Title: PS 44:5

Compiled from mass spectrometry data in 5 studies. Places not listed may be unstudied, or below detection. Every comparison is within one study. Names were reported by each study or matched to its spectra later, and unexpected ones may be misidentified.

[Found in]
* liver (Mus musculus): 2 studies
* BT-549 cells (Homo sapiens): 1 study
* epididymal adipose tissue (Mus musculus): 1 study
* cerebral cortex (Mus musculus): 1 study
* skeletal muscle (Mus musculus): 1 study
* brain (Mus musculus): 1 study
* spinal cord (Mus musculus): 1 study